## Homo sapiens MYOZ3 Myozenin-3

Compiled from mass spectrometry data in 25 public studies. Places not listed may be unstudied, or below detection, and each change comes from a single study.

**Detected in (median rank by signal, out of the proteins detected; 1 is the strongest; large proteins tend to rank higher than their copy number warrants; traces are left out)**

  type 2 skeletal muscle fibers	#220 of 1900 (1 study)
  skeletal muscle fibers	#260 of 2200 (7 studies, 220 to 450)
  type 1 skeletal muscle fibers	#320 of 1900 (1 study)
  skeletal muscle	#350 of 2100 (15 studies, middle half 290 to 450)
  muscle-tendon tissue	#800 of 3000 (1 study)
  soleus muscle	#1200 of 4700 (2 studies, 170 to 2200)

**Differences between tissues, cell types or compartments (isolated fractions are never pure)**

  Homo sapiens skeletal muscle | type II vs type I fibers, before training | 1.5× higher (n=12)
  Homo sapiens skeletal muscle fibers | fast-twitch vs slow-twitch fibers, before training | 1.8× higher (n=5)